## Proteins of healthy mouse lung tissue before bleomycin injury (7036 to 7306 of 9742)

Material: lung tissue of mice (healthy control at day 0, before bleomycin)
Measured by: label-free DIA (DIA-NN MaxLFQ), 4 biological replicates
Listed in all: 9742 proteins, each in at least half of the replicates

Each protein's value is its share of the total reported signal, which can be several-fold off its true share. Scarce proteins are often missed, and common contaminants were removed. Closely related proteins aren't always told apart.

Symbol,Protein name,Amount (ppm),Detected in
L1cam,Neural cell adhesion molecule L1,6.6,4/4
Tbc1d8,TBC1 domain family member 8,6.6,4/4
Fggy,FGGY carbohydrate kinase domain-containing protein,6.6,4/4
Negr1,Neuronal growth regulator 1,6.5,4/4
Ptpru,Receptor-type tyrosine-protein phosphatase U,6.5,4/4
Gle1,mRNA export factor GLE1,6.5,4/4
Bmp1,Bone morphogenetic protein 1,6.5,4/4
Irf8,Interferon regulatory factor 8,6.5,4/4
Ajuba,LIM domain-containing protein ajuba,6.5,4/4
Elk4,ETS domain-containing protein Elk-4,6.5,4/4
Cyp3a13,Cytochrome P450 3A13,6.5,4/4
Cfap97,Cilia- and flagella-associated protein 97,6.5,4/4
Clcn7,H(+)/Cl(-) exchange transporter 7,6.5,4/4
S1pr4,Sphingosine 1-phosphate receptor 4,6.5,4/4
Shpk,Sedoheptulokinase,6.5,4/4
Fnbp4,Formin-binding protein 4,6.5,4/4
Bpifa2,BPI fold-containing family A member 2,6.5,4/4
Tbc1d10c,Carabin,6.5,4/4
Lyst,Lysosomal-trafficking regulator,6.5,4/4
Mturn,Maturin,6.5,4/4
Cyp4f3,Cytochrome P450 4F3,6.5,4/4
Cib1,Calcium and integrin-binding protein 1,6.5,4/4
Micall2,MICAL-like protein 2,6.5,4/4
Als2cl,ALS2 C-terminal-like protein,6.5,4/4
Ngdn,Neuroguidin,6.5,4/4
Hps1,BLOC-3 complex member HPS1,6.5,4/4
Ociad2,OCIA domain-containing protein 2,6.5,4/4
Hhatl,Protein-cysteine N-palmitoyltransferase HHAT-like protein,6.5,4/4
Wdr73,Integrator complex assembly factor WDR73,6.5,4/4
Egfl7,Epidermal growth factor-like protein 7,6.5,4/4
Reep4,Receptor expression-enhancing protein 4,6.5,4/4
Tango6,Transport and Golgi organization protein 6 homolog,6.5,4/4
Sergef,Secretion-regulating guanine nucleotide exchange factor,6.5,4/4
Atp1a3,Sodium/potassium-transporting ATPase subunit alpha-3,6.5,4/4
Letmd1,LETM1 domain-containing protein 1,6.5,4/4
Traf6,TNF receptor-associated factor 6,6.5,4/4
Sil1,Nucleotide exchange factor SIL1,6.5,4/4
Tcaf1,TRPM8 channel-associated factor 1,6.5,4/4
Fli1,Friend leukemia integration 1 transcription factor,6.5,4/4
Snrnp27,U4/U6.U5 small nuclear ribonucleoprotein 27 kDa protein,6.4,4/4
Ggh,Gamma-glutamyl hydrolase,6.4,4/4
Arnt,Aryl hydrocarbon receptor nuclear translocator,6.4,4/4
Apba3,Amyloid-beta A4 precursor protein-binding family A member 3,6.4,4/4
Crtc1,CREB-regulated transcription coactivator 1,6.4,4/4
Vti1a,Vesicle transport through interaction with t-SNAREs homolog 1A,6.4,4/4
Nop16,Nucleolar protein 16,6.4,4/4
Rgl1,Ral guanine nucleotide dissociation stimulator-like 1,6.4,4/4
Ksr1,Kinase suppressor of Ras 1,6.4,4/4
Bmx,Cytoplasmic tyrosine-protein kinase BMX,6.4,4/4
Tcea3,Transcription elongation factor A protein 3,6.4,4/4
Pycr1,"Pyrroline-5-carboxylate reductase 1, mitochondrial",6.4,4/4
Ntn1,Netrin-1,6.4,4/4
Bcl9l,B-cell CLL/lymphoma 9-like protein,6.4,4/4
Hmox1,Heme oxygenase 1,6.4,4/4
Gpc1,Glypican-1,6.4,4/4
Trim5,Tripartite motif-containing 5,6.4,4/4
Amotl2,Angiomotin-like protein 2,6.4,4/4
Rad54l2,Helicase ARIP4,6.4,4/4
Rpf1,Ribosome production factor 1,6.4,4/4
Epcam,Epithelial cell adhesion molecule,6.4,4/4
Evc2,Limbin,6.4,4/4
Gas2l1,GAS2-like protein 1,6.4,4/4
Dpy19l4,Probable C-mannosyltransferase DPY19L4,6.4,4/4
Ercc5,DNA excision repair protein ERCC-5,6.4,4/4
Lmbrd2,G-protein coupled receptor-associated protein LMBRD2,6.4,4/4
Igkv12-41,Immunoglobulin kappa chain variable 12-41,6.4,4/4
Ormdl1,ORM1-like protein 1,6.4,4/4
Cgrrf1,Cell growth regulator with RING finger domain protein 1,6.4,4/4
Glb1l,Beta-galactosidase-1-like protein,6.4,4/4
Ears2,"Nondiscriminating glutamyl-tRNA synthetase EARS2, mitochondrial",6.3,4/4
Dalrd3,DALR anticodon-binding domain-containing protein 3,6.3,4/4
Ddx24,ATP-dependent RNA helicase DDX24,6.3,4/4
Mybpc2,"Myosin-binding protein C, fast-type",6.3,3/4
Ropn1l,Ropporin-1-like protein,6.3,4/4
Rgn,Regucalcin,6.3,4/4
Q922M7,Ashwin,6.3,3/4
Pdp2,"[Pyruvate dehydrogenase [acetyl-transferring]]-phosphatase 2, mitochondrial",6.3,4/4
Igkv9-124,Immunoglobulin kappa chain variable 9-124,6.3,4/4
Col9a1,Collagen alpha-1(IX) chain,6.3,2/4
Nectin4,Nectin-4,6.3,4/4
Ccnh,Cyclin-H,6.3,4/4
Cyb5r4,Cytochrome b5 reductase 4,6.3,4/4
Trpm6,Transient receptor potential cation channel subfamily M member 6,6.3,4/4
Tmem53,Transmembrane protein 53,6.3,3/4
Aatf,Protein AATF,6.3,4/4
Notch3,Neurogenic locus notch homolog protein 3,6.3,4/4
Zfp11,Zinc finger protein 11,6.3,3/4
Ccdc88b,Coiled-coil domain-containing protein 88B,6.3,4/4
Wdr83,WD repeat domain-containing protein 83,6.3,4/4
Apba1,Amyloid-beta A4 precursor protein-binding family A member 1,6.3,4/4
St7,Suppressor of tumorigenicity 7 protein,6.3,4/4
Dot1l,"Histone-lysine N-methyltransferase, H3 lysine-79 specific",6.3,2/4
Rpf2,Ribosome production factor 2 homolog,6.3,4/4
Mul1,Mitochondrial ubiquitin ligase activator of NFKB 1,6.3,4/4
Dennd4a,DENN/MADD domain containing 4A,6.3,4/4
Fkrp,Ribitol 5-phosphate transferase FKRP,6.3,4/4
Usp38,Ubiquitin carboxyl-terminal hydrolase 38,6.3,4/4
Kri1,Protein KRI1 homolog,6.3,4/4
Unc119,Protein unc-119 homolog A,6.3,4/4
Lrp6,Low-density lipoprotein receptor-related protein 6,6.2,4/4
Lrrc32,Transforming growth factor beta activator LRRC32,6.2,4/4
Tpmt,Thiopurine S-methyltransferase,6.2,4/4
Tmub2,Transmembrane and ubiquitin-like domain-containing protein 2,6.2,4/4
Etnk1,Ethanolamine kinase 1,6.2,4/4
Dok3,Docking protein 3,6.2,4/4
Med20,Mediator of RNA polymerase II transcription subunit 20,6.2,4/4
Arhgap32,Rho GTPase-activating protein 32,6.2,4/4
Plekhg1,"Pleckstrin homology domain containing, family G (with RhoGef domain) member 1",6.2,4/4
L3mbtl3,Lethal(3)malignant brain tumor-like protein 3,6.2,4/4
Tanc2,Protein TANC2,6.2,4/4
Map3k11,Mitogen-activated protein kinase kinase kinase 11,6.2,4/4
Klhl42,Kelch-like protein 42,6.2,4/4
Thsd7a,Thrombospondin type-1 domain-containing protein 7A,6.2,4/4
Misp,Mitotic interactor and substrate of PLK1,6.2,4/4
Ahdc1,Transcription factor Gibbin,6.2,4/4
Tlr13,Toll-like receptor 13,6.2,3/4
Adra1a,Alpha-1A adrenergic receptor,6.2,4/4
Armc3,Armadillo repeat-containing protein 3,6.2,4/4
Bhlhe40,Class E basic helix-loop-helix protein 40,6.2,3/4
Cep41,Centrosomal protein of 41 kDa,6.2,4/4
Irak1,Interleukin-1 receptor-associated kinase 1,6.2,4/4
Mrpl53,Large ribosomal subunit protein mL53,6.2,4/4
Slc39a6,Zinc transporter ZIP6,6.2,4/4
Tarbp1,tRNA (guanosine(18)-2'-O)-methyltransferase TARBP1,6.2,4/4
Serinc1,Serine incorporator 1,6.2,4/4
Helq,Helicase POLQ-like,6.2,4/4
Aptx,Aprataxin,6.2,4/4
Tgfbr1,TGF-beta receptor type-1,6.2,4/4
Cxcr4,C-X-C chemokine receptor type 4,6.2,4/4
Dpp10,Inactive dipeptidyl peptidase 10,6.2,3/4
Hkdc1,Hexokinase HKDC1,6.2,4/4
Tcf20,Transcription factor 20,6.2,4/4
Cdk12,Cyclin-dependent kinase 12,6.1,4/4
Hyal2,Hyaluronidase-2,6.1,4/4
Ldhd,"Probable D-lactate dehydrogenase, mitochondrial",6.1,4/4
Prmt7,Protein arginine N-methyltransferase 7,6.1,4/4
Pibf1,Progesterone immunomodulatory binding factor 1,6.1,4/4
Sec61a2,Protein transport protein Sec61 subunit alpha isoform 2,6.1,4/4
Jun,Transcription factor Jun,6.1,4/4
Cdadc1,Cytidine and dCMP deaminase domain-containing protein 1,6.1,4/4
Kansl3,KAT8 regulatory NSL complex subunit 3,6.1,4/4
Enkur,Enkurin,6.1,4/4
Arg1,Arginase-1,6.1,4/4
Igh,Igh protein,6.1,4/4
Arid5b,AT-rich interactive domain-containing protein 5B,6.1,4/4
Bmpr1a,Bone morphogenetic protein receptor type-1A,6.1,4/4
Shprh,E3 ubiquitin-protein ligase SHPRH,6.1,4/4
Gfpt2,Glutamine--fructose-6-phosphate aminotransferase [isomerizing] 2,6.1,4/4
Rexo4,RNA exonuclease 4,6.1,4/4
Zdhhc14,Palmitoyltransferase ZDHHC14,6.1,4/4
Rnf34,E3 ubiquitin-protein ligase RNF34,6.1,4/4
Arhgap15,Rho GTPase-activating protein 15,6.1,4/4
Nfrkb,Nuclear factor related to kappa-B-binding protein,6.1,4/4
Txlnb,Beta-taxilin,6.1,4/4
Natd1,Protein NATD1,6.1,4/4
Tor1a,Torsin-1A,6.1,4/4
Evi2b,Protein EVI2B,6.1,3/4
Met,Hepatocyte growth factor receptor,6.1,4/4
Marchf6,E3 ubiquitin-protein ligase MARCHF6,6.1,4/4
Rab40c,Ras-related protein Rab-40C,6.1,4/4
Cep104,Centrosomal protein of 104 kDa,6.1,4/4
Lepr,Leptin receptor,6.1,4/4
Gkap1,G kinase-anchoring protein 1,6.1,4/4
Adgrl4,Adhesion G protein-coupled receptor L4,6.1,4/4
Mrpl3,Large ribosomal subunit protein uL3m,6.1,4/4
Fdx2,"Ferredoxin-2, mitochondrial",6.1,4/4
Ddrgk1,DDRGK domain-containing protein 1,6.1,4/4
Mbd3,Methyl-CpG-binding domain protein 3,6.1,4/4
Ubxn8,UBX domain-containing protein 8,6.1,4/4
Cep162,Centrosomal protein of 162 kDa,6.1,4/4
Rassf3,Ras association domain-containing protein 3,6.1,4/4
Chpf,Chondroitin sulfate synthase 2,6.1,3/4
Jade2,E3 ubiquitin-protein ligase Jade-2,6.1,4/4
Marveld2,MARVEL domain-containing protein 2,6.1,4/4
Pik3cg,"Phosphatidylinositol 4,5-bisphosphate 3-kinase catalytic subunit gamma isoform",6.1,4/4
Igsf5,Immunoglobulin superfamily member 5,6.1,4/4
Naa38,"N-alpha-acetyltransferase 38, NatC auxiliary subunit",6.1,4/4
Klhdc7a,Kelch domain-containing protein 7A,6.1,4/4
Tbc1d20,TBC1 domain family member 20,6,4/4
Runx3,Runt-related transcription factor 3,6,4/4
Lamc3,Laminin subunit gamma-3,6,4/4
Ess2,Splicing factor ESS-2 homolog,6,4/4
Flcn,Folliculin,6,4/4
Acox2,Peroxisomal acyl-coenzyme A oxidase 2,6,4/4
Tprn,Taperin,6,4/4
Cacul1,CDK2-associated and cullin domain-containing protein 1,6,4/4
Helz,Probable helicase with zinc finger domain,6,4/4
Sdk2,Protein sidekick-2,6,4/4
Qtrt2,Queuine tRNA-ribosyltransferase accessory subunit 2,6,4/4
Slc35b3,Adenosine 3'-phospho 5'-phosphosulfate transporter 2,6,4/4
Fbxl4,F-box/LRR-repeat protein 4,6,4/4
Rreb1,Ras-responsive element-binding protein 1,6,4/4
Thsd4,Thrombospondin type-1 domain-containing protein 4,6,4/4
Ppcdc,Phosphopantothenoylcysteine decarboxylase,6,4/4
Ell,RNA polymerase II elongation factor ELL,6,4/4
Nudt13,"NAD(P)H pyrophosphatase NUDT13, mitochondrial",6,4/4
Sema4a,Semaphorin-4A,6,4/4
Smyd2,N-lysine methyltransferase SMYD2,6,4/4
Card9,Caspase recruitment domain-containing protein 9,6,4/4
Oscp1,Protein OSCP1,6,4/4
Dlg4,Disks large homolog 4,6,4/4
Sgip1,SH3-containing GRB2-like protein 3-interacting protein 1,6,4/4
Crppa,D-ribitol-5-phosphate cytidylyltransferase,6,4/4
Ccm2l,Cerebral cavernous malformations 2 protein-like,6,4/4
Srcin1,SRC kinase signaling inhibitor 1,6,4/4
Pex16,Peroxisomal membrane protein PEX16,6,4/4
Mon1a,Vacuolar fusion protein MON1 homolog A,6,4/4
Acbd6,Acyl-CoA-binding domain-containing protein 6,6,4/4
Cfap45,Cilia- and flagella-associated protein 45,6,4/4
Atf2,Cyclic AMP-dependent transcription factor ATF-2,6,4/4
Smyd3,Histone-lysine N-methyltransferase SMYD3,6,4/4
Rgs14,Regulator of G-protein signaling 14,6,4/4
Cfap58,Cilia- and flagella-associated protein 58,6,4/4
Pkia,cAMP-dependent protein kinase inhibitor alpha,6,4/4
Arl4c,ADP-ribosylation factor-like protein 4C,6,3/4
Alg6,"Dolichyl pyrophosphate Man9GlcNAc2 alpha-1,3-glucosyltransferase",6,3/4
Ccdc138,Coiled-coil domain-containing protein 138,6,4/4
Galnt4,Polypeptide N-acetylgalactosaminyltransferase 4,6,4/4
Tsen54,tRNA-splicing endonuclease subunit Sen54,6,4/4
Erf,ETS domain-containing transcription factor ERF,6,4/4
Cep76,Centrosomal protein of 76 kDa,6,4/4
Sec11a,Signal peptidase complex catalytic subunit SEC11A,6,4/4
Upp1,Uridine phosphorylase 1,6,4/4
Ighv1-47,Immunoglobulin heavy variable 1-47,6,3/4
Stx2,Syntaxin-2,6,4/4
Abhd15,Protein ABHD15,6,4/4
Rgs18,Regulator of G-protein signaling 18,6,4/4
Nrm,Nurim,6,4/4
Kansl1,KAT8 regulatory NSL complex subunit 1,5.9,4/4
Pcp4,Calmodulin regulator protein PCP4,5.9,4/4
Baz2b,Bromodomain adjacent to zinc finger domain protein 2B,5.9,4/4
Urb1,Nucleolar pre-ribosomal-associated protein 1,5.9,4/4
Arsk,Arylsulfatase K,5.9,4/4
Maco1,Macoilin,5.9,4/4
Cfap161,Cilia- and flagella-associated protein 161,5.9,4/4
Cnot11,CCR4-NOT transcription complex subunit 11,5.9,4/4
Dnah12,Dynein axonemal heavy chain 12,5.9,4/4
Mga,MAX gene-associated protein,5.9,4/4
Ets1,Protein C-ets-1,5.9,4/4
Mphosph10,U3 small nucleolar ribonucleoprotein protein MPP10,5.9,4/4
Ndufa4l2,NADH dehydrogenase [ubiquinone] 1 alpha subcomplex subunit 4-like 2,5.9,3/4
Elac1,Zinc phosphodiesterase ELAC protein 1,5.9,4/4
Mrpl44,Large ribosomal subunit protein mL44,5.9,4/4
Itfg1,T-cell immunomodulatory protein,5.9,4/4
Wars2,"Tryptophan--tRNA ligase, mitochondrial",5.9,4/4
Bet1l,BET1-like protein,5.9,3/4
Dapp1,Dual adapter for phosphotyrosine and 3-phosphotyrosine and 3-phosphoinositide,5.9,4/4
Wdr55,WD repeat-containing protein 55,5.9,4/4
Ndufaf3,NADH dehydrogenase [ubiquinone] 1 alpha subcomplex assembly factor 3,5.9,4/4
Zfp407,Zinc finger protein 407,5.9,4/4
Pola1,DNA polymerase alpha catalytic subunit,5.9,4/4
Gnaz,Guanine nucleotide-binding protein G(z) subunit alpha,5.9,4/4
Nhp2,H/ACA ribonucleoprotein complex subunit 2,5.9,4/4
Gpn1,GPN-loop GTPase 1,5.9,4/4
Dennd11,DENN domain-containing protein 11,5.9,4/4
Gsdme,Gasdermin-E,5.9,3/4
Stard7,"StAR-related lipid transfer protein 7, mitochondrial",5.9,4/4
Rnf39,Ring finger protein 39,5.9,4/4
N4bp1,NEDD4-binding protein 1,5.9,4/4
Cenpe,Centromere-associated protein E,5.9,4/4
Plekhg5,Pleckstrin homology domain-containing family G member 5,5.9,4/4
Nkap,NF-kappa-B-activating protein,5.9,4/4
Mrpl16,Large ribosomal subunit protein uL16m,5.9,4/4
Slc2a1,"Solute carrier family 2, facilitated glucose transporter member 1",5.9,4/4
2410004B18Rik,RIKEN cDNA 2410004B18 gene,5.9,4/4
Pcdhga10,Protocadherin gamma A10,5.8,4/4
Pias1,E3 SUMO-protein ligase PIAS1,5.8,4/4
Zc3hav1,"Zinc finger CCCH type, antiviral 1",5.8,4/4
Hsd17b7,3-keto-steroid reductase/17-beta-hydroxysteroid dehydrogenase 7,5.8,4/4
Rif1,Telomere-associated protein RIF1,5.8,4/4
Ndufa5,NADH dehydrogenase [ubiquinone] 1 alpha subcomplex subunit 5,5.8,4/4